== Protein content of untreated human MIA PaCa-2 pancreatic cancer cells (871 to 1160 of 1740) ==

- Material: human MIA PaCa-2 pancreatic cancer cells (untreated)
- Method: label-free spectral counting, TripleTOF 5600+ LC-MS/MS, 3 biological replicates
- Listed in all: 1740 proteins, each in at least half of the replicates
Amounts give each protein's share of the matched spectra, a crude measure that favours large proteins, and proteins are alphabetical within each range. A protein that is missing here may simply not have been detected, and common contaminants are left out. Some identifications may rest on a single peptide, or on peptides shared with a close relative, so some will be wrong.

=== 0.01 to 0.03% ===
symbol,protein_name
ABHD14B,Putative protein-lysine deacylase ABHD14B
ACAA2,"3-ketoacyl-CoA thiolase, mitochondrial"
ACIN1,Apoptotic chromatin condensation inducer in the nucleus
ACOT9,"Acyl-coenzyme A thioesterase 9, mitochondrial"
ACSL4,Long-chain-fatty-acid--CoA ligase 4
ADK,Adenosine kinase
AKR7A2,Aflatoxin B1 aldehyde reductase member 2
ALDH16A1,Aldehyde dehydrogenase family 16 member A1
ALDH1A2,Retinal dehydrogenase 2
ALYREF,THO complex subunit 4
AP1B1,AP-1 complex subunit beta-1
AP2A1,AP-2 complex subunit alpha-1
APMAP,Adipocyte plasma membrane-associated protein
ARPC5,Actin-related protein 2/3 complex subunit 5
ARPC5L,Actin-related protein 2/3 complex subunit 5-like protein
ASNA1,
ASNS,Asparagine synthetase [glutamine-hydrolyzing]
ATAD3C,ATPase family AAA domain-containing protein 3C
ATP12A,Potassium-transporting ATPase alpha chain 2
ATP1A3,Sodium/potassium-transporting ATPase subunit alpha-3
ATP5F1D,"ATP synthase F(1) complex subunit delta, mitochondrial"
ATP6V1B2,"V-type proton ATPase subunit B, brain isoform"
BAG6,Large proline-rich protein BAG6
BAX,Apoptosis regulator BAX
BOLA2,BolA-like protein 2
BTF3,Transcription factor BTF3
CARM1,Histone-arginine methyltransferase CARM1
CBX1,Chromobox protein homolog 1
CD9,CD9 antigen
CLTA,Clathrin light chain A
CNP,"2',3'-cyclic-nucleotide 3'-phosphodiesterase"
COPE,Coatomer subunit epsilon
COPG2,Coatomer subunit gamma-2
COPS4,COP9 signalosome complex subunit 4
COX7A2,"Cytochrome c oxidase subunit 7A2, mitochondrial"
CPSF6,Cleavage and polyadenylation specificity factor subunit 6
CSNK2A1,Casein kinase II subunit alpha
CSTF2,Cleavage stimulation factor subunit 2
CYB5R3,NADH-cytochrome b5 reductase 3
DAZAP1,DAZ-associated protein 1
DHX15,ATP-dependent RNA helicase DHX15
DNAJA1,DnaJ homolog subfamily A member 1
DNAJA2,DnaJ homolog subfamily A member 2
DNAJB4,DnaJ homolog subfamily B member 4
DNM2,Dynamin-2
DYNC1I2,Cytoplasmic dynein 1 intermediate chain 2
ECPAS,Proteasome adapter and scaffold protein ECM29
EEF1E1,Eukaryotic translation elongation factor 1 epsilon-1
EFHD2,EF-hand domain-containing protein D2
EHD1,EH domain-containing protein 1
EIF3CL,Eukaryotic translation initiation factor 3 subunit C-like protein
EIF3K,Eukaryotic translation initiation factor 3 subunit K
EIF5B,Eukaryotic translation initiation factor 5B
ELAC2,Zinc phosphodiesterase ELAC protein 2
ELOC,Elongin-C
EMG1,Ribosomal RNA small subunit methyltransferase NEP1
FAM120A,Constitutive coactivator of PPAR-gamma-like protein 1
FAM129B,Niban-like protein 1
FKBP10,Peptidyl-prolyl cis-trans isomerase FKBP10
FKBP1A,Peptidyl-prolyl cis-trans isomerase FKBP1A
FKBP3,Peptidyl-prolyl cis-trans isomerase FKBP3
FLOT1,Flotillin-1
FXR1,RNA-binding protein FXR1
FXR2,RNA-binding protein FXR2
GAPVD1,GTPase-activating protein and VPS9 domain-containing protein 1
GLS,"Glutaminase kidney isoform, mitochondrial"
GMPS,GMP synthase [glutamine-hydrolyzing]
GNAI1,Guanine nucleotide-binding protein G(i) subunit alpha-1
GNAS,Guanine nucleotide-binding protein G(s) subunit alpha isoforms XLas
GNS,N-acetylglucosamine-6-sulfatase
GRHPR,Glyoxylate reductase/hydroxypyruvate reductase
HARS2,"Histidine--tRNA ligase, mitochondrial"
HDGF,Hepatoma-derived growth factor
HIBADH,"3-hydroxyisobutyrate dehydrogenase, mitochondrial"
HLA-A,"HLA class I histocompatibility antigen, A alpha chain"
HLA-C,"HLA class I histocompatibility antigen, C alpha chain"
HMGA1,High mobility group protein HMG-I/HMG-Y
HMOX2,Heme oxygenase 2
HSD17B4,Peroxisomal multifunctional enzyme type 2
HSP90B2P,Putative endoplasmin-like protein
HSPBP1,Hsp70-binding protein 1
IDH2,"Isocitrate dehydrogenase [NADP], mitochondrial"
IPO4,Importin-4
IPO9,Importin-9
ISG15,Ubiquitin-like protein ISG15
KATNAL2,Katanin p60 ATPase-containing subunit A-like 2
KIF5A,Kinesin heavy chain isoform 5A
LAMP2,Lysosome-associated membrane glycoprotein 2
LSS,Lanosterol synthase
LYPLA1,Acyl-protein thioesterase 1
MAPK1,Mitogen-activated protein kinase 1
MAPK3,Mitogen-activated protein kinase 3
MARS1,"Methionine--tRNA ligase, cytoplasmic"
MSH6,DNA mismatch repair protein Msh6
MT-CO2,Cytochrome c oxidase subunit 2
MYADM,Myeloid-associated differentiation marker
MYH14,Myosin-14
MYL9,Myosin regulatory light polypeptide 9
MYO1C,Unconventional myosin-Ic
NACAP1,Putative nascent polypeptide-associated complex subunit alpha-like protein
NDUFA4,Cytochrome c oxidase subunit NDUFA4
NDUFS3,"NADH dehydrogenase [ubiquinone] iron-sulfur protein 3, mitochondrial"
NDUFS8,"NADH dehydrogenase [ubiquinone] iron-sulfur protein 8, mitochondrial"
NEDD8,Ubiquitin-like protein NEDD8
NEK10,Serine/threonine-protein kinase Nek10
NHERF1,Na(+)/H(+) exchange regulatory cofactor NHE-RF1
NIP7,60S ribosome subunit biogenesis protein NIP7 homolog
NOP56,Nucleolar protein 56
NUDCD2,NudC domain-containing protein 2
NUP62,Nuclear pore glycoprotein p62
PABPC1L2A,Polyadenylate-binding protein 1-like 2
PBDC1,Protein PBDC1
PCBD1,Pterin-4-alpha-carbinolamine dehydratase
PCK2,"Phosphoenolpyruvate carboxykinase [GTP], mitochondrial"
PDCD6,Programmed cell death protein 6
PDHA1,"Pyruvate dehydrogenase E1 component subunit alpha, somatic form, mitochondrial"
PDXK,Pyridoxal kinase
PELP1,"Proline-, glutamic acid- and leucine-rich protein 1"
PFDN2,Prefoldin subunit 2
PFDN5,Prefoldin subunit 5
PGRMC1,Membrane-associated progesterone receptor component 1
PMPCB,Mitochondrial-processing peptidase subunit beta
PNN,Pinin
PPME1,Protein phosphatase methylesterase 1
PPP2CA,Serine/threonine-protein phosphatase 2A catalytic subunit alpha isoform
PPP2R2A,Serine/threonine-protein phosphatase 2A 55 kDa regulatory subunit B alpha isoform
PRMT5,Protein arginine N-methyltransferase 5
PSMB2,Proteasome subunit beta type-2
PSMD13,26S proteasome non-ATPase regulatory subunit 13
PSMD6,26S proteasome non-ATPase regulatory subunit 6
PSMD8,26S proteasome non-ATPase regulatory subunit 8
PSPC1,Paraspeckle component 1
PTMS,Parathymosin
QARS1,Glutamine--tRNA ligase
RAB12,Ras-related protein Rab-12
RAB13,Ras-related protein Rab-13
RAB8A,Ras-related protein Rab-8A
RAC2,Ras-related C3 botulinum toxin substrate 2
RAP1BL,Ras-related protein Rap-1b-like protein
RBMXL2,"RNA-binding motif protein, X-linked-like-2"
RPA1,Replication protein A 70 kDa DNA-binding subunit
RPL10L,Ribosomal protein uL16-like
RPL13AP3,Putative ribosomal protein uL13-like
RPL28,Large ribosomal subunit protein eL28
RPL34,Large ribosomal subunit protein eL34
RPL3L,Ribosomal protein uL3-like
RPS26P11,Putative ribosomal protein eS26-like
RPS4Y1,"Small ribosomal subunit protein eS4, Y isoform 1"
SAR1A,Small COPII coat GTPase SAR1A
SARNP,SAP domain-containing ribonucleoprotein
SBDS,Ribosome maturation protein SBDS
SCFD1,Sec1 family domain-containing protein 1
SEC22B,Vesicle-trafficking protein SEC22b
SEC23A,Protein transport protein Sec23A
SEPTIN14,Septin-14
SEPTIN6,Septin-6
SERPINB1,Leukocyte elastase inhibitor
SERPINB6,Serpin B6
SF3A3,Splicing factor 3A subunit 3
SF3B4,Splicing factor 3B subunit 4
SH3GLB2,Endophilin-B2
SKP1,S-phase kinase-associated protein 1
SLC7A5,Large neutral amino acids transporter small subunit 1
SNRNP70,U1 small nuclear ribonucleoprotein 70 kDa
SNRPGP15,Putative small nuclear ribonucleoprotein G-like protein 15
SNX2,Sorting nexin-2
SNX3,Sorting nexin-3
SOD2,"Superoxide dismutase [Mn], mitochondrial"
SPR,Sepiapterin reductase
SRI,Sorcin
SRP9,Signal recognition particle 9 kDa protein
SRRT,Serrate RNA effector molecule homolog
SRSF10,Serine/arginine-rich splicing factor 10
SRSF8,Serine/arginine-rich splicing factor 8
STAT3,Signal transducer and activator of transcription 3
STMN2,Stathmin-2
SUMF2,Inactive C-alpha-formylglycine-generating enzyme 2
SURF4,Surfeit locus protein 4
TAF15,TATA-binding protein-associated factor 2N
TCEA1,Transcription elongation factor A protein 1
TIMM50,Mitochondrial import inner membrane translocase subunit TIM50
TMED10,Transmembrane emp24 domain-containing protein 10
TMEM109,Voltage-gated monoatomic cation channel TMEM109
TRA2A,Transformer-2 protein homolog alpha
TRIP13,Pachytene checkpoint protein 2 homolog
UBE2K,Ubiquitin-conjugating enzyme E2 K
UBE2M,NEDD8-conjugating enzyme Ubc12
UBE2NL,Putative ubiquitin-conjugating enzyme E2 N-like
UBE2V1,Ubiquitin-conjugating enzyme E2 variant 1
UBE2V2,Ubiquitin-conjugating enzyme E2 variant 2
UQCRFS1P1,Putative cytochrome b-c1 complex subunit Rieske-like protein 1
UQCRH,"Cytochrome b-c1 complex subunit 6, mitochondrial"
UTS2,Urotensin-2
VPS4A,Vacuolar protein sorting-associated protein 4A

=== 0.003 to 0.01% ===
symbol,protein_name
ABCD3,ATP-binding cassette sub-family D member 3
ACADM,"Medium-chain specific acyl-CoA dehydrogenase, mitochondrial"
ACTR1B,Beta-centractin
AFG3L2,Mitochondrial inner membrane m-AAA protease component AFG3L2
ALDH4A1,"Delta-1-pyrroline-5-carboxylate dehydrogenase, mitochondrial"
AP1G1,AP-1 complex subunit gamma-1
ARF6,ADP-ribosylation factor 6
BAG2,BAG family molecular chaperone regulator 2
BZW2,Basic leucine zipper and W2 domain-containing protein 2
CD2BP2,CD2 antigen cytoplasmic tail-binding protein 2
CDK2,Cyclin-dependent kinase 2
CLINT1,Clathrin interactor 1
CLNS1A,Methylosome subunit pICln
CROCC,Rootletin
CSDE1,Cold shock domain-containing protein E1
CSRP1,Cysteine and glycine-rich protein 1
DDAH1,"N(G),N(G)-dimethylarginine dimethylaminohydrolase 1"
DDX42,ATP-dependent RNA helicase DDX42
DDX50,ATP-dependent RNA helicase DDX50
DIABLO,Diablo IAP-binding mitochondrial protein
DNPH1,5-hydroxymethyl-dUMP N-hydrolase
DRG1,Developmentally-regulated GTP-binding protein 1
DYNLL1,"Dynein light chain 1, cytoplasmic"
DYNLT1,Dynein light chain Tctex-type 1
EIF4E,Eukaryotic translation initiation factor 4E
EIF5,Eukaryotic translation initiation factor 5
ELOB,Elongin-B
EML4,Echinoderm microtubule-associated protein-like 4
ERH,Enhancer of rudimentary homolog
ERLIN1,Erlin-1
ERLIN2,Erlin-2
FEN1,Flap endonuclease 1
FMR1,Fragile X messenger ribonucleoprotein 1
GALK1,Galactokinase
GBE1,"1,4-alpha-glucan-branching enzyme"
GEMIN5,Gem-associated protein 5
GGCT,Gamma-glutamylcyclotransferase
GMFB,Glia maturation factor beta
GRWD1,Glutamate-rich WD repeat-containing protein 1
HEXB,Beta-hexosaminidase subunit beta
HLA-E,"HLA class I histocompatibility antigen, alpha chain E"
HLA-H,"Putative HLA class I histocompatibility antigen, alpha chain H"
HMGB1P1,High mobility group protein B1-like 1
IDH3A,"Isocitrate dehydrogenase [NAD] subunit alpha, mitochondrial"
ISYNA1,Inositol-3-phosphate synthase 1
KPNA4,Importin subunit alpha-3
MOB1A,MOB kinase activator 1A
MTHFD2,"Bifunctional methylenetetrahydrofolate dehydrogenase/cyclohydrolase, mitochondrial"
NDUFAB1,"Acyl carrier protein, mitochondrial"
NDUFS1,"NADH-ubiquinone oxidoreductase 75 kDa subunit, mitochondrial"
NMT1,Glycylpeptide N-tetradecanoyltransferase 1
NTMT1,N-terminal Xaa-Pro-Lys N-methyltransferase 1
NUP155,Nuclear pore complex protein Nup155
PADI1,Protein-arginine deiminase type-1
PDLIM5,PDZ and LIM domain protein 5
PEPD,Xaa-Pro dipeptidase
PFKM,"ATP-dependent 6-phosphofructokinase, muscle type"
PICALM,Phosphatidylinositol-binding clathrin assembly protein
PLOD1,"Procollagen-lysine,2-oxoglutarate 5-dioxygenase 1"
PREP,Prolyl endopeptidase
PRKAR2A,cAMP-dependent protein kinase type II-alpha regulatory subunit
PRPF4,U4/U6 small nuclear ribonucleoprotein Prp4
PRPSAP1,Phosphoribosyl pyrophosphate synthase-associated protein 1
PSMB7,Proteasome subunit beta type-7
PSMD10,26S proteasome non-ATPase regulatory subunit 10
PSMD7,26S proteasome non-ATPase regulatory subunit 7
RAB27B,Ras-related protein Rab-27B
RAB5A,Ras-related protein Rab-5A
RPS10P5,Putative ribosomal protein eS10-like
RRM1,Ribonucleoside-diphosphate reductase large subunit
SART3,"Spliceosome associated factor 3, U4/U6 recycling protein"
SCP2,Non-specific lipid-transfer protein
SEC31A,Protein transport protein Sec31A
SEC61B,Protein transport protein Sec61 subunit beta
SF3B6,Splicing factor 3B subunit 6
SH3BGRL3,SH3 domain-binding glutamic acid-rich-like protein 3
SNRNP40,U5 small nuclear ribonucleoprotein 40 kDa protein
SNRPA,U1 small nuclear ribonucleoprotein A
SNRPC,U1 small nuclear ribonucleoprotein C
SRP68,Signal recognition particle subunit SRP68
SRPRB,Signal recognition particle receptor subunit beta
SSR1,Translocon-associated protein subunit alpha
SSR4,Translocon-associated protein subunit delta
STAU1,Double-stranded RNA-binding protein Staufen homolog 1
TBCD,Tubulin-specific chaperone D
TOMM20,Mitochondrial import receptor subunit TOM20 homolog
TOMM34,Mitochondrial import receptor subunit TOM34
TOR1AIP1,Torsin-1A-interacting protein 1
TWF2,Twinfilin-2
TXNRD2,"Thioredoxin reductase 2, mitochondrial"
UAP1L1,UDP-N-acetylhexosamine pyrophosphorylase-like protein 1
UBQLN2,Ubiquilin-2
VPS29,Vacuolar protein sorting-associated protein 29
VTA1,Vacuolar protein sorting-associated protein VTA1 homolog
WDR77,Methylosome protein WDR77
ZNF207,BUB3-interacting and GLEBS motif-containing protein ZNF207